**Protein abundance in mock-infected human iPSC-derived neurons at 24 hours (1 to 222 of 8010)**

Human KOLF2.1J induced pluripotent stem cells carrying a doxycycline-inducible NGN2 transgene were differentiated for 21 days into neurons in a maturation medium containing BDNF, GDNF and NT3. These cultures served as uninfected controls in a varicella-zoster virus infection series. They received virus diluent instead of virus and were harvested one day later.

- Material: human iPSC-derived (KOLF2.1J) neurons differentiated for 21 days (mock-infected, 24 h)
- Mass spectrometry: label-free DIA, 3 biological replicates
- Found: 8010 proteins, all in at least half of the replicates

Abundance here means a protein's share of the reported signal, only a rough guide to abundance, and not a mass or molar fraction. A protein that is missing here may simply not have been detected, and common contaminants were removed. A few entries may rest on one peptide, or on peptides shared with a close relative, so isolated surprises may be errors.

| gene name | name | amount (%) |
| --- | --- | --- |
| TUBA3C/TUBA3D/TUBA1A/… | Tubulin alpha-3C chain | 6.8 |
| TUBA1A/TUBAL3/TUBA1B/… | Tubulin alpha-1A chain | 5.1 |
| TUBB4B/TUBB4A/TUBB | Tubulin beta-4B chain | 5 |
| TUBB3/TUBB6 | Tubulin beta-3 chain | 4.7 |
| ACTBL2/ACTC1/ACTB/… | Beta-actin-like protein 2 | 2.7 |
| H2BC5/H2BC17/H2BC11/… | Histone H2B type 1-D | 1.2 |
| INA | Alpha-internexin | 1.2 |
| TUBB | Tubulin beta chain | 1 |
| TUBB2A/TUBB2B | Tubulin beta-2A chain | 0.92 |
| CRMP1 | Dihydropyrimidinase-related protein 1 | 0.83 |
| PPIA | Peptidyl-prolyl cis-trans isomerase A | 0.75 |
| NEFM | Neurofilament medium polypeptide | 0.74 |
| H2AJ/H2AX/H2AC12/… | Histone H2A.J | 0.68 |
| TUBB6 | Tubulin beta-6 chain | 0.66 |
| EEF1A2 | Elongation factor 1-alpha 2 | 0.6 |
| DPYSL2 | Dihydropyrimidinase-related protein 2 | 0.56 |
| NEFL | Neurofilament light polypeptide | 0.55 |
| H2AZ2/H2AZ1 | Histone H2A.V | 0.52 |
| YWHAE | 14-3-3 protein epsilon | 0.51 |
| GAPDH | Glyceraldehyde-3-phosphate dehydrogenase | 0.5 |
| HSPA8/HSPA2 | Heat shock cognate 71 kDa protein | 0.5 |
| H4C1 | Histone H4 | 0.48 |
| HSP90AA2P/HSP90AB1/HSP90AB2P/… | Heat shock protein HSP 90-alpha A2 | 0.46 |
| YWHAZ | 14-3-3 protein zeta/delta | 0.43 |
| DPYSL3 | Dihydropyrimidinase-related protein 3 | 0.43 |
| MAP1B | Microtubule-associated protein 1B | 0.42 |
| PRDX2 | Peroxiredoxin-2 | 0.4 |
| MAPT | Microtubule-associated protein tau | 0.39 |
| LDHB | L-lactate dehydrogenase B chain | 0.35 |
| ENO2 | Gamma-enolase | 0.34 |
| VIM | Vimentin | 0.33 |
| CKB | Creatine kinase B-type | 0.33 |
| EEF1A1/EEF1A1P5 | Elongation factor 1-alpha 1 | 0.33 |
| TUBA4B | Tubulin-like protein alpha-4B | 0.32 |
| HNRNPA2B1 | Heterogeneous nuclear ribonucleoproteins A2/B1 | 0.32 |
| HNRNPA1 | Heterogeneous nuclear ribonucleoprotein A1 | 0.32 |
| CFL1/CFL2 | Cofilin-1 | 0.32 |
| UCHL1 | Ubiquitin carboxyl-terminal hydrolase isozyme L1 | 0.31 |
| PRDX1 | Peroxiredoxin-1 | 0.29 |
| ATP5F1A | ATP synthase F(1) complex subunit alpha, mitochondrial | 0.28 |
| ATP5F1B | ATP synthase F(1) complex subunit beta, mitochondrial | 0.27 |
| PGAM1 | Phosphoglycerate mutase 1 | 0.27 |
| PGK1 | Phosphoglycerate kinase 1 | 0.26 |
| RTN1 | Reticulon-1 | 0.25 |
| YWHAG | 14-3-3 protein gamma | 0.25 |
| SLC25A31/SLC25A5/SLC25A6/… | ADP/ATP translocase 4 | 0.24 |
| GDI2 | Rab GDP dissociation inhibitor beta | 0.24 |
| ACOT7 | Cytosolic acyl coenzyme A thioester hydrolase | 0.23 |
| FSCN1 | Fascin | 0.23 |
| ENO1 | Alpha-enolase | 0.23 |
| GDI1 | Rab GDP dissociation inhibitor alpha | 0.23 |
| PFN1 | Profilin-1 | 0.22 |
| PKM | Pyruvate kinase PKM | 0.22 |
| H1-3/H1-4/H1-2 | Histone H1.3 | 0.21 |
| H3-3A/H3-4/H3C15/… | Histone H3.3 | 0.21 |
| PRDX5 | Peroxiredoxin-5, mitochondrial | 0.21 |
| IDH2 | Isocitrate dehydrogenase [NADP], mitochondrial | 0.21 |
| DCX | Neuronal migration protein doublecortin | 0.2 |
| MDH1 | Malate dehydrogenase, cytoplasmic | 0.2 |
| DPYSL5 | Dihydropyrimidinase-related protein 5 | 0.19 |
| HSP90AA1 | Heat shock protein HSP 90-alpha | 0.19 |
| ATP1A3 | Sodium/potassium-transporting ATPase subunit alpha-3 | 0.19 |
| SFN | 14-3-3 protein sigma | 0.18 |
| HNRNPK | Heterogeneous nuclear ribonucleoprotein K | 0.18 |
| SNCG | Gamma-synuclein | 0.18 |
| CLTC/CLTCL1 | Clathrin heavy chain 1 | 0.18 |
| TKT | Transketolase | 0.17 |
| IDH1 | Isocitrate dehydrogenase [NADP] cytoplasmic | 0.17 |
| UBA1 | Ubiquitin-like modifier-activating enzyme 1 | 0.17 |
| TPI1 | Triosephosphate isomerase | 0.17 |
| ARF5 | ADP-ribosylation factor 5 | 0.17 |
| GNB1/GNB2 | Guanine nucleotide-binding protein G(I)/G(S)/G(T) subunit beta-1 | 0.16 |
| GNAO1 | Guanine nucleotide-binding protein G(o) subunit alpha | 0.16 |
| MDH2 | Malate dehydrogenase, mitochondrial | 0.16 |
| MAP1LC3B2/MAP1LC3B/MAP1LC3A | Microtubule-associated protein 1 light chain 3 beta 2 | 0.16 |
| VDAC1 | Non-selective voltage-gated ion channel VDAC1 | 0.16 |
| VDAC2 | Non-selective voltage-gated ion channel VDAC2 | 0.15 |
| ATP5MG | ATP synthase F(0) complex subunit g, mitochondrial | 0.15 |
| XPNPEP3 | Xaa-Pro aminopeptidase 3 | 0.15 |
| YWHAQ | 14-3-3 protein theta | 0.15 |
| ALDOA | Fructose-bisphosphate aldolase A | 0.15 |
| YWHAB | 14-3-3 protein beta/alpha | 0.14 |
| UBA52/RPS27A/UBB/… | Ubiquitin-ribosomal protein eL40 fusion protein | 0.14 |
| HSPA6/HSPA7 | Heat shock 70 kDa protein 6 | 0.14 |
| ATP5MF | ATP synthase F(0) complex subunit f, mitochondrial | 0.14 |
| VAT1 | Synaptic vesicle membrane protein VAT-1 homolog | 0.14 |
| VDAC3 | Non-selective voltage-gated ion channel VDAC3 | 0.14 |
| RAN | GTP-binding nuclear protein Ran | 0.14 |
| RAB10 | Ras-related protein Rab-10 | 0.14 |
| SRSF3 | Serine/arginine-rich splicing factor 3 | 0.14 |
| EEF2 | Elongation factor 2 | 0.13 |
| PEBP1 | Phosphatidylethanolamine-binding protein 1 | 0.13 |
| ATP1B1 | Sodium/potassium-transporting ATPase subunit beta-1 | 0.13 |
| RAB1A/RAB1B | Ras-related protein Rab-1A | 0.13 |
| TUBAL3 | Tubulin alpha chain-like 3 | 0.13 |
| PARK7 | Parkinson disease protein 7 | 0.12 |
| HNRNPD | Heterogeneous nuclear ribonucleoprotein D0 | 0.12 |
| KIF20B | Kinesin-like protein KIF20B | 0.12 |
| PRPH | Peripherin | 0.12 |
| HNRNPU | Heterogeneous nuclear ribonucleoprotein U | 0.12 |
| STXBP1 | Syntaxin-binding protein 1 | 0.12 |
| GSTP1 | Glutathione S-transferase P | 0.12 |
| NCAM1 | Neural cell adhesion molecule 1 | 0.12 |
| NPM1 | Nucleophosmin | 0.12 |
| HSPD1 | 60 kDa heat shock protein, mitochondrial | 0.11 |
| GPI | Glucose-6-phosphate isomerase | 0.11 |
| MT-CO2 | Cytochrome c oxidase subunit 2 | 0.11 |
| HSPA5 | Endoplasmic reticulum chaperone BiP | 0.11 |
| PPP2R1A | Serine/threonine-protein phosphatase 2A 65 kDa regulatory subunit A alpha isoform | 0.11 |
| EIF4A1 | Eukaryotic initiation factor 4A-I | 0.11 |
| CNTN1 | Contactin-1 | 0.11 |
| DPYSL4 | Dihydropyrimidinase-related protein 4 | 0.11 |
| EDIL3 | EGF-like repeat and discoidin I-like domain-containing protein 3 | 0.11 |
| RTN4 | Reticulon-4 | 0.11 |
| VCP | Transitional endoplasmic reticulum ATPase | 0.11 |
| HK1 | Hexokinase-1 | 0.11 |
| HSP90B1 | Endoplasmin | 0.11 |
| SLC25A3 | Solute carrier family 25 member 3 | 0.1 |
| PDIA3 | Protein disulfide-isomerase A3 | 0.1 |
| RAC3/RAC2/RAC1 | Ras-related C3 botulinum toxin substrate 3 | 0.1 |
| TUBB4A | Tubulin beta-4A chain | 0.1 |
| RBP1 | Retinol-binding protein 1 | 0.1 |
| COTL1 | Coactosin-like protein | 0.098 |
| HNRNPC | Heterogeneous nuclear ribonucleoproteins C1/C2 | 0.098 |
| PRDX3 | Thioredoxin-dependent peroxide reductase, mitochondrial | 0.097 |
| ACAT2 | Acetyl-CoA acetyltransferase, cytosolic | 0.096 |
| PFN2 | Profilin-2 | 0.095 |
| HNRNPA3 | Heterogeneous nuclear ribonucleoprotein A3 | 0.095 |
| CLIC1 | Chloride intracellular channel protein 1 | 0.094 |
| MAP2 | Microtubule-associated protein 2 | 0.094 |
| RPL27A | Large ribosomal subunit protein uL15 | 0.094 |
| CKMT1A | Creatine kinase U-type, mitochondrial | 0.092 |
| GOT2 | Aspartate aminotransferase, mitochondrial | 0.091 |
| CCT8 | T-complex protein 1 subunit theta | 0.091 |
| ACLY | ATP-citrate synthase | 0.09 |
| SLC25A6/SLC25A4 | ADP/ATP translocase 3 | 0.089 |
| WDR1 | WD repeat-containing protein 1 | 0.089 |
| NIPSNAP1 | Protein NipSnap homolog 1 | 0.089 |
| DYNC1H1 | Cytoplasmic dynein 1 heavy chain 1 | 0.087 |
| PYGM/PYGL/PYGB | Glycogen phosphorylase, muscle form | 0.087 |
| CS | Citrate synthase, mitochondrial | 0.086 |
| AKR1A1 | Aldo-keto reductase family 1 member A1 | 0.086 |
| PGD | 6-phosphogluconate dehydrogenase, decarboxylating | 0.085 |
| RUFY3 | Protein RUFY3 | 0.084 |
| CAND1 | Cullin-associated NEDD8-dissociated protein 1 | 0.084 |
| CTSD | Cathepsin D | 0.084 |
| PPIB | Peptidyl-prolyl cis-trans isomerase B | 0.083 |
| PLD3 | 5'-3' exonuclease PLD3 | 0.083 |
| ARHGDIA | Rho GDP-dissociation inhibitor 1 | 0.083 |
| MATR3 | Matrin-3 | 0.083 |
| AK1 | Adenylate kinase isoenzyme 1 | 0.083 |
| RAB2A/RAB2B | Ras-related protein Rab-2A | 0.083 |
| ATP5PO | ATP synthase peripheral stalk subunit OSCP, mitochondrial | 0.082 |
| GAP43 | Neuromodulin | 0.082 |
| DCLK1 | Serine/threonine-protein kinase DCLK1 | 0.081 |
| RAB7A | Ras-related protein Rab-7a | 0.081 |
| H1-0 | Histone H1.0 | 0.081 |
| LDHA | L-lactate dehydrogenase A chain | 0.081 |
| SARS1 | Serine--tRNA ligase, cytoplasmic | 0.08 |
| PHB2 | Prohibitin-2 | 0.08 |
| NME2/NME2P1 | Nucleoside diphosphate kinase B | 0.08 |
| RPS10/RPS10P5 | Small ribosomal subunit protein eS10 | 0.08 |
| PAFAH1B3 | Platelet-activating factor acetylhydrolase IB subunit alpha1 | 0.08 |
| EEF1G | Elongation factor 1-gamma | 0.079 |
| YWHAH | 14-3-3 protein eta | 0.079 |
| STIP1 | Stress-induced-phosphoprotein 1 | 0.079 |
| KIF5B/KIF5A/KIF5C | Kinesin-1 heavy chain | 0.078 |
| NSF | Vesicle-fusing ATPase | 0.078 |
| CAPZA2 | F-actin-capping protein subunit alpha-2 | 0.077 |
| HSPA4 | Heat shock 70 kDa protein 4 | 0.077 |
| RPS18 | Small ribosomal subunit protein uS13 | 0.077 |
| RAB6A | Ras-related protein Rab-6A | 0.077 |
| ATP5F1C | ATP synthase F(1) complex subunit gamma, mitochondrial | 0.076 |
| CAP1 | Adenylyl cyclase-associated protein 1 | 0.076 |
| KATNAL2 | Katanin p60 ATPase-containing subunit A-like 2 | 0.075 |
| RPL4 | Large ribosomal subunit protein uL4 | 0.075 |
| MGST3 | Glutathione S-transferase 3, mitochondrial | 0.075 |
| MACROH2A2 | Core histone macro-H2A.2 | 0.074 |
| AKR1B1 | Aldo-keto reductase family 1 member B1 | 0.074 |
| SRSF1 | Serine/arginine-rich splicing factor 1 | 0.074 |
| RPL6 | Large ribosomal subunit protein eL6 | 0.074 |
| PCBP1 | Poly(rC)-binding protein 1 | 0.074 |
| SEPTIN3 | Neuronal-specific septin-3 | 0.074 |
| CCT3 | T-complex protein 1 subunit gamma | 0.073 |
| PPP2CB/PPP2CA | Serine/threonine-protein phosphatase 2A catalytic subunit beta isoform | 0.073 |
| ARF4 | ADP-ribosylation factor 4 | 0.072 |
| MARCKS | Myristoylated alanine-rich C-kinase substrate | 0.072 |
| FASN | Fatty acid synthase | 0.072 |
| FABP5 | Fatty acid-binding protein 5 | 0.071 |
| NAPB | Beta-soluble NSF attachment protein | 0.07 |
| KRAS | GTPase KRas | 0.069 |
| ATP6V1A | V-type proton ATPase catalytic subunit A | 0.069 |
| PFKM | ATP-dependent 6-phosphofructokinase, muscle type | 0.069 |
| ADD2 | Beta-adducin | 0.069 |
| PRKACB/PRKACA | cAMP-dependent protein kinase catalytic subunit beta | 0.069 |
| ATP6V1B2 | V-type proton ATPase subunit B, brain isoform | 0.069 |
| DNM1 | Dynamin-1 | 0.069 |
| TUFM | Elongation factor Tu, mitochondrial | 0.068 |
| USP5 | Ubiquitin carboxyl-terminal hydrolase 5 | 0.068 |
| L1CAM | Neural cell adhesion molecule L1 | 0.068 |
| HSPA9 | Stress-70 protein, mitochondrial | 0.068 |
| TCP1 | T-complex protein 1 subunit alpha | 0.068 |
| DNM2/DNM3 | Dynamin-2 | 0.067 |
| VAT1L | Synaptic vesicle membrane protein VAT-1 homolog-like | 0.067 |
| SEPTIN7 | Septin-7 | 0.066 |
| DDX39B | Spliceosome RNA helicase DDX39B | 0.066 |
| SEPTIN11/SEPTIN8/SEPTIN6 | Septin-11 | 0.066 |
| HNRNPH1 | Heterogeneous nuclear ribonucleoprotein H | 0.066 |
| ARF3/ARF1 | ADP-ribosylation factor 3 | 0.066 |
| SCRN1 | Secernin-1 | 0.066 |
| EPB41L1/EPB41L3/EPB41 | Band 4.1-like protein 1 | 0.065 |
| RAB11A/RAB11B | Ras-related protein Rab-11A | 0.065 |
| PTGES3 | Prostaglandin E synthase 3 | 0.064 |
| MIF | Macrophage migration inhibitory factor | 0.064 |
| RAB5C | Ras-related protein Rab-5C | 0.064 |
| PDIA6 | Protein disulfide-isomerase A6 | 0.064 |
| CCT5 | T-complex protein 1 subunit epsilon | 0.064 |
| H1-5 | Histone H1.5 | 0.064 |
| DDX5 | Probable ATP-dependent RNA helicase DDX5 | 0.064 |
| CCT2 | T-complex protein 1 subunit beta | 0.064 |
| CAPZA1 | F-actin-capping protein subunit alpha-1 | 0.064 |
| ANXA2P2/ANXA2 | Putative annexin A2-like protein | 0.063 |

Tubulins lead the list, including neuron-specific beta-3 tubulin. Close behind are neurofilament proteins (alpha-internexin, NEFM, NEFL), the collapsin response mediator proteins CRMP1, DPYSL2 and DPYSL3, tau, MAP1B, UCHL1 and neuron-specific gamma-enolase. Together these mark an axon-rich neuronal culture. Core histones and glycolytic enzymes are also among the most abundant proteins.